## Escherichia coli qorA – Quinone oxidoreductase 1

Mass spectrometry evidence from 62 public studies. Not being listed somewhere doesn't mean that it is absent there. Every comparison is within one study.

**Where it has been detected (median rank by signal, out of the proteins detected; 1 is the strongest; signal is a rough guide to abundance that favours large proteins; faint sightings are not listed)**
- adhered cells; #230 of 1000 (1 study)
- cultured cells (Escherichia coli with Escherichia phage hildybeyeler); #400 of 2400 (1 study)
- biofilm; #380 of 2100 (2 studies, 310 to 450)
- cultured cells; #540 of 1800 (54 studies, middle half 400 to 770)
- cultured cells (Escherichia coli with Eggerthella lenta); #540 of 1300 (1 study)
- cultured cells (Escherichia coli with Piromyces finnis); #690 of 1600 (1 study)
- cultured cells (Escherichia coli with Escherichia virus T7); #1400 of 2700 (1 study)

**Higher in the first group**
- periplasmic hGH production (PhoA signal peptide) vs empty vector — Escherichia coli W3110 Δrha cells carrying a rhamnose-inducible expression vector, grown in LB — 1.8× (n=3)
- nanopillar surface NW-850-5 vs smooth titanium control surface — Escherichia coli K12 cells recovered from titanium discs after 24 h — 1.4× (n=3)
- 20S particles vs 30S particles, both in rneΔMTS strain — 20S particles from sucrose gradients of Escherichia coli K-12 cells vs 30S ribosomal particles from sucrose gradients of Escherichia coli K-12 cells — 2.6× (n=3)
- early stationary phase vs exponential phase — Escherichia coli K-12 DH5α cells grown in M9LB medium — 1.7× (n=3)
- sdsR deletion vs wild type — Escherichia coli K-12 MG1655 cells grown in Gutnick minimal medium and nitrogen-starved for 24 h — 1.4× (n=3)
- argR deletion vs wild type, both in glucose plus L-arginine — Escherichia coli BW25113 cells grown in M9 minimal medium — 1.6× (n=3)
- Resc4 expression vs natural metC expression — soluble fraction of E. coli delta metC cells grown in minimal medium to stationary phase — 2× (n=3)

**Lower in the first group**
- 90 min outgrowth vs stationary phase (0 min) — Escherichia coli K-12 cells growing in LB — 4.4× (n=2)
- hfq deletion vs wild type — Escherichia coli K-12 MG1655 cells grown in Gutnick minimal medium and nitrogen-starved for 24 h — 3.2× (n=3)
- nitroxoline-resistant mutant M1 vs wild type — Escherichia coli ATCC 25922 grown to early stationary phase in Mueller-Hinton broth — 1.5× (n=4)
- nitroxoline-resistant mutant M10 vs wild type — Escherichia coli ATCC 25922 grown to early stationary phase in Mueller-Hinton broth — 3.4× (n=4)
- tusA deletion vs wild type — Escherichia coli BW25113 cells grown anaerobically in LB with nitrate — 2.7× (n=3)
- mnmA deletion vs wild type — Escherichia coli BW25113 cells grown anaerobically in LB with nitrate — 2.9× (n=3)
- corramycin (0.125x MIC) vs DMSO — Escherichia coli ATCC 25922 cells grown in LB to early stationary phase — 1.6× (n=4)
- K4M* strain vs K4e parental strain, during mevalonate production — engineered formatotrophic Escherichia coli K4 strains carrying the mevalonate pathway plasmid — 1.6× (n=4)
- evolved K4Me2 vs K4e parental strain, during mevalonate production — engineered formatotrophic Escherichia coli K4 strains carrying the mevalonate pathway plasmid — 3.6× (n=4)
- K4M* strain vs K4e parental strain — engineered formatotrophic Escherichia coli K4 strains — 1.6× (n=3)
- evolved K4Me1 vs K4e parental strain — engineered formatotrophic Escherichia coli K4 strains — 1.8× (n=3)
- evolved K4Me2 vs K4e parental strain — engineered formatotrophic Escherichia coli K4 strains — 2.4× (n=3)
- glucose plus casamino acids vs glucose only, wild type — Escherichia coli BW25113 cells grown in M9 minimal medium — 1.9× (n=3)
- glucose plus casamino acids vs glucose only, argR deletion — Escherichia coli BW25113 cells grown in M9 minimal medium — 2.1× (n=3)
- glucose plus casamino acids vs glucose only, strain LY177 — Escherichia coli cells grown in M9 minimal medium — 2.7× (n=3)

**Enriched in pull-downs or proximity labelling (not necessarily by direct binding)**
- Ap3A photoaffinity probe with UV vs beads only — streptavidin pull-downs from wild-type Escherichia coli cell lysate — quantified only in Ap3A probe (n=3)
- Ap4A photoaffinity probe with UV vs beads only — streptavidin pull-downs from wild-type Escherichia coli cell lysate — quantified only in Ap4A probe (n=3)
- Ap4A photoaffinity probe with UV vs without UV — streptavidin pull-downs from wild-type Escherichia coli cell lysate — 13× (n=3)

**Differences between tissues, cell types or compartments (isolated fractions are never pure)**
- outer membrane vesicles vs parent whole bacteria — Escherichia coli cultured cells — 43× lower (n=3)